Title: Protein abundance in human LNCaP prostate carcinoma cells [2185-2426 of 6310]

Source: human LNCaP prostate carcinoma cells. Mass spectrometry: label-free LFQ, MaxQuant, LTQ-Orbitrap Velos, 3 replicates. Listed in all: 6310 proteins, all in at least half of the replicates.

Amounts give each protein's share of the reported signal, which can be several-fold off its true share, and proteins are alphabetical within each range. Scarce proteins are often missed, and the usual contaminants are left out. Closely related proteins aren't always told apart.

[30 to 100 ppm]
ABCD1 – ATP-binding cassette sub-family D member 1
ACAD8 – Isobutyryl-CoA dehydrogenase, mitochondrial
ACOT7 – Cytosolic acyl coenzyme A thioester hydrolase
ACOX3 – Peroxisomal acyl-coenzyme A oxidase 3
ACSF3 – Malonate--CoA ligase ACSF3, mitochondrial
ACSS2 – Acetyl-coenzyme A synthetase, cytoplasmic
ADA – Adenosine deaminase
ADGRG6 – Adhesion G-protein coupled receptor G6
ADSS2 – Adenylosuccinate synthetase isozyme 2
AGPAT5 – 1-acyl-sn-glycerol-3-phosphate acyltransferase epsilon
AKAP1 – A-kinase anchor protein 1, mitochondrial
AKAP9 – A-kinase anchor protein 9
ALDH4A1 – Delta-1-pyrroline-5-carboxylate dehydrogenase, mitochondrial
ALDH5A1 – Succinate-semialdehyde dehydrogenase, mitochondrial
AMACR – Alpha-methylacyl-CoA racemase
ANO10 – Anoctamin-10
ANP32E – Acidic leucine-rich nuclear phosphoprotein 32 family member E
APPL2 – DCC-interacting protein 13-beta
ARFIP2 – Arfaptin-2
ARID1A – AT-rich interactive domain-containing protein 1A
ARL3 – ADP-ribosylation factor-like protein 3
ARPC5 – Actin-related protein 2/3 complex subunit 5
ASPHD2 – Aspartate beta-hydroxylase domain-containing protein 2
ATP6AP1 – V-type proton ATPase subunit S1
ATP6V1H – V-type proton ATPase subunit H
ATXN2L – Ataxin-2-like protein
B7Z6D1 – cDNA FLJ57430, highly similar to DNA-directed RNA polymerase II 33 kDa polypeptide (EC 2.7.7.6)
BIN1 – Myc box-dependent-interacting protein 1
C11orf68 – UPF0696 protein C11orf68
CAPN5 – Calpain-5
CDC23 – Cell division cycle protein 23 homolog
CDC40 – Pre-mRNA-processing factor 17
CDC42 – Cell division control protein 42 homolog
CDK9 – Cyclin-dependent kinase 9
CERS2 – Ceramide synthase 2
CLASP2 – CLIP-associating protein 2
CNBP – CCHC-type zinc finger nucleic acid binding protein
COPG2 – Coatomer subunit gamma-2
CORO1B – Coronin-1B
CPSF4 – Cleavage and polyadenylation specificity factor subunit 4
DCAF7 – DDB1- and CUL4-associated factor 7
DEGS1 – Sphingolipid delta(4)-desaturase DES1
DGKH – Diacylglycerol kinase eta
DHRS1 – Dehydrogenase/reductase SDR family member 1
DHX37 – Probable ATP-dependent RNA helicase DHX37
DNPEP – Aspartyl aminopeptidase
DNTTIP2 – Deoxynucleotidyltransferase terminal-interacting protein 2
DPYSL5 – Dihydropyrimidinase-related protein 5
DUT – Deoxyuridine 5'-triphosphate nucleotidohydrolase, mitochondrial
DYNLL2 – Dynein light chain 2, cytoplasmic
EEFSEC – Selenocysteine-specific elongation factor
EFNA5 – Ephrin-A5
EIF2B2 – Translation initiation factor eIF2B subunit beta
EPS15L1 – Epidermal growth factor receptor substrate 15-like 1
ERCC2 – General transcription and DNA repair factor IIH helicase subunit XPD
ERGIC2 – Endoplasmic reticulum-Golgi intermediate compartment protein 2
EXOC7 – Exocyst complex component 7
EXOSC3 – Exosome complex component RRP40
EXOSC5 – Exosome complex component RRP46
EXTL2 – Exostosin-like 2
FAM98A – Protein FAM98A
FASTKD2 – FAST kinase domain-containing protein 2, mitochondrial
FAU – Ubiquitin-like FUBI-ribosomal protein eS30 fusion protein
FKBP15 – FK506-binding protein 15
FTL – Ferritin light chain
FUCA1 – Tissue alpha-L-fucosidase
GALNS – N-acetylgalactosamine-6-sulfatase
GCA – Grancalcin
GIPC1 – PDZ domain-containing protein GIPC1
GLA – Alpha-galactosidase A
GLUL – Glutamine synthetase
GNG12 – Guanine nucleotide-binding protein G(I)/G(S)/G(O) subunit gamma-12
GNPDA2 – Glucosamine-6-phosphate deaminase 2
GOLGA1 – Golgin subfamily A member 1
GPD1L – Glycerol-3-phosphate dehydrogenase 1-like protein
GRB10 – Growth factor receptor-bound protein 10
GRK2 – Beta-adrenergic receptor kinase 1
GSTT1 – Glutathione S-transferase theta-1
GTF3C5 – General transcription factor 3C polypeptide 5
H1-4 – Histone H1.4
HDAC6 – Protein deacetylase HDAC6
HDDC2 – 5'-deoxynucleotidase HDDC2
HMGB3 – High mobility group protein B3
HSCB – Iron-sulfur cluster co-chaperone protein HscB
HYDIN – Hydrocephalus-inducing protein homolog
IBA57 – Iron-sulfur cluster assembly factor IBA57, mitochondrial
IDI1 – Isopentenyl-diphosphate Delta-isomerase 1
IMPDH1 – Inosine-5'-monophosphate dehydrogenase 1
ITGAV – Integrin alpha-V
KPNA3 – Importin subunit alpha-4
LNPK – Endoplasmic reticulum junction formation protein lunapark
LPCAT3 – Lysophospholipid acyltransferase 5
LRIG1 – Leucine-rich repeat protein LRIG1
LRRC40 – Leucine-rich repeat-containing protein 40
LRRC8D – Volume-regulated anion channel subunit LRRC8D
MAN1A2 – Mannosyl-oligosaccharide 1,2-alpha-mannosidase IB
MAN2C1 – Alpha-mannosidase 2C1
MARCHF5 – E3 ubiquitin-protein ligase MARCHF5
MAVS – Mitochondrial antiviral-signaling protein
MBOAT2 – Membrane-bound glycerophospholipid O-acyltransferase 2
MBOAT7 – Membrane-bound acylglycerophosphatidylinositol O-acyltransferase MBOAT7
METTL17 – Ribosome assembly protein METTL17, mitochondrial
MGST2 – Microsomal glutathione S-transferase 2
MIPEP – Mitochondrial intermediate peptidase
MOV10 – Helicase MOV-10
MRM3 – rRNA methyltransferase 3, mitochondrial
MRPL16 – Large ribosomal subunit protein uL16m
MRPL2 – Large ribosomal subunit protein uL2m
MRPL35 – Large ribosomal subunit protein bL35m
MRPL48 – Large ribosomal subunit protein mL48
MRPL55 – Large ribosomal subunit protein mL55
MRPS31 – Small ribosomal subunit protein mS31
MT-ATP8 – ATP synthase F(0) complex subunit 8
MTX1 – Metaxin-1
NAA50 – N-alpha-acetyltransferase 50
NDRG2 – Protein NDRG2
NDUFB11 – NADH dehydrogenase [ubiquinone] 1 beta subcomplex subunit 11, mitochondrial
NDUFB5 – NADH dehydrogenase [ubiquinone] 1 beta subcomplex subunit 5, mitochondrial
NDUFS6 – NADH dehydrogenase [ubiquinone] iron-sulfur protein 6, mitochondrial
NDUFV2 – NADH dehydrogenase [ubiquinone] flavoprotein 2, mitochondrial
NELFA – Negative elongation factor A
NEMF – Ribosome quality control complex subunit NEMF
NFKB1 – Nuclear factor NF-kappa-B p105 subunit
NHERF2 – Na(+)/H(+) exchange regulatory cofactor NHE-RF2
NLRX1 – NLR family member X1
NOP10 – H/ACA ribonucleoprotein complex subunit 3
NRAS – GTPase NRas
NRBP1 – Nuclear receptor-binding protein
NSUN4 – 5-cytosine rRNA methyltransferase NSUN4
NT5C – 5'(3')-deoxyribonucleotidase, cytosolic type
NT5DC1 – 5'-nucleotidase domain-containing protein 1
NUBP2 – Cytosolic Fe-S cluster assembly factor NUBP2
NUCB1 – Nucleobindin-1
NUDT4 – Diphosphoinositol polyphosphate phosphohydrolase 2
NUP37 – Nucleoporin Nup37
NUP50 – Nuclear pore complex protein Nup50
OCIAD1 – OCIA domain-containing protein 1
OCRL – Inositol polyphosphate 5-phosphatase OCRL
OFD1 – Centriole and centriolar satellite protein OFD1
OGFOD3 – 2-oxoglutarate and iron-dependent oxygenase domain-containing protein 3
ORF1
OS9 – Protein OS-9
OSTF1 – Osteoclast-stimulating factor 1
PAF1 – RNA polymerase II-associated factor 1 homolog
PKN2 – Serine/threonine-protein kinase N2
PKP4 – Plakophilin-4
PMVK – Phosphomevalonate kinase
POLDIP2 – Polymerase delta-interacting protein 2
POLG – DNA polymerase subunit gamma-1
POP1 – Ribonucleases P/MRP protein subunit POP1
PPIE – Peptidyl-prolyl cis-trans isomerase E
PPIL4 – Peptidyl-prolyl cis-trans isomerase-like 4
PPM1A – Protein phosphatase 1A
PRPSAP1 – Phosphoribosyl pyrophosphate synthase-associated protein 1
PRRC2C – Protein PRRC2C
PSMG1 – Proteasome assembly chaperone 1
PTBP3 – Polypyrimidine tract-binding protein 3
PTPN1 – Tyrosine-protein phosphatase non-receptor type 1
PTRH1 – Peptidyl-tRNA hydrolase
RAB3GAP1 – Rab3 GTPase-activating protein catalytic subunit
RANBP3 – Ran-binding protein 3
RBM4 – RNA-binding protein 4
RBM47 – RNA-binding protein 47
RHOT2 – Mitochondrial Rho GTPase 2
RMND1 – Required for meiotic nuclear division protein 1 homolog
RPL35 – Large ribosomal subunit protein uL29
RPP38 – Ribonuclease P protein subunit p38
RRAGC – Ras-related GTP-binding protein C
RRAS2 – Ras-related protein R-Ras2
RRP8 – Ribosomal RNA-processing protein 8
RTF1 – RNA polymerase-associated protein RTF1 homolog
SARS2 – Serine--tRNA ligase, mitochondrial
SCPEP1 – Retinoid-inducible serine carboxypeptidase
SCRIB – Protein scribble homolog
SCYL1 – N-terminal kinase-like protein
SEC24A – Protein transport protein Sec24A
SEC61G – Protein transport protein Sec61 subunit gamma
SFN – 14-3-3 protein sigma
SFXN3 – Sideroflexin-3
SIRT3 – NAD-dependent protein deacetylase sirtuin-3, mitochondrial
SKP1 – S-phase kinase-associated protein 1
SLC12A2 – Solute carrier family 12 member 2
SLC25A16 – Solute carrier family 25 member 16
SLC25A20 – Mitochondrial carnitine/acylcarnitine carrier protein
SLC38A2 – Sodium-coupled neutral amino acid symporter 2
SLC67A1 – Solute carrier family 67 member A1
SLIRP – SRA stem-loop-interacting RNA-binding protein, mitochondrial
SMARCB1 – SWI/SNF-related matrix-associated actin-dependent regulator of chromatin subfamily B member 1
SMARCD2 – SWI/SNF-related matrix-associated actin-dependent regulator of chromatin subfamily D member 2
SMG8 – Nonsense-mediated mRNA decay factor SMG8
SMNDC1 – Survival of motor neuron-related-splicing factor 30
SNTB2 – Beta-2-syntrophin
SNW1 – SNW domain-containing protein 1
SOD2 – Superoxide dismutase [Mn], mitochondrial
SPATA20 – Spermatogenesis-associated protein 20
SRPK1 – SRSF protein kinase 1
SRPRA – Signal recognition particle receptor subunit alpha
SRSF10 – Serine/arginine-rich splicing factor 10
ST7 – Suppressor of tumorigenicity 7 protein
STAT3 – Signal transducer and activator of transcription 3
STAU1 – Double-stranded RNA-binding protein Staufen homolog 1
STIM1 – Stromal interaction molecule 1
STK26 – Serine/threonine-protein kinase 26
STRBP – Spermatid perinuclear RNA-binding protein
STXBP3 – Syntaxin-binding protein 3
SYMPK – Symplekin
TAOK3 – Serine/threonine-protein kinase TAO3
TBCD – Tubulin-specific chaperone D
TIMMDC1 – Complex I assembly factor TIMMDC1, mitochondrial
TIPRL – TIP41-like protein
TLE5 – TLE family member 5
TM9SF1 – Transmembrane 9 superfamily member 1
TMEM126A – Transmembrane protein 126A
TMEM192 – Transmembrane protein 192
TMTC3 – Protein O-mannosyl-transferase TMTC3
TMX1 – Thioredoxin-related transmembrane protein 1
TMX2 – Thioredoxin-related transmembrane protein 2
TOM1L1 – TOM1-like protein 1
TRIAP1 – TP53-regulated inhibitor of apoptosis 1
TRMT112 – Multifunctional methyltransferase subunit TRM112-like protein
TXNDC12 – Thioredoxin domain-containing protein 12
UBFD1 – Ubiquitin domain-containing protein UBFD1
UFD1 – Ubiquitin recognition factor in ER-associated degradation protein 1
USP47 – Ubiquitin carboxyl-terminal hydrolase 47
UTP4 – U3 small nucleolar RNA-associated protein 4 homolog
UTP6 – U3 small nucleolar RNA-associated protein 6 homolog
VBP1 – Prefoldin subunit 3
VCPIP1 – Deubiquitinating protein VCPIP1
VIRMA – Protein virilizer homolog
VPS13A – Intermembrane lipid transfer protein VPS13A
VPS16 – Vacuolar protein sorting-associated protein 16 homolog
VPS28 – Vacuolar protein sorting-associated protein 28 homolog
VPS33B – Vacuolar protein sorting-associated protein 33B
VPS35L – VPS35 endosomal protein-sorting factor-like
VPS4A – Vacuolar protein sorting-associated protein 4A
VRK1 – Serine/threonine-protein kinase VRK1
WBP11 – WW domain-binding protein 11
YTHDF2 – YTH domain-containing family protein 2
ZC3H11A – Zinc finger CCCH domain-containing protein 11A
ZMYM4 – Zinc finger MYM-type protein 4
ZMYND8 – MYND-type zinc finger-containing chromatin reader ZMYND8
ZNF622 – Cytoplasmic 60S subunit biogenesis factor ZNF622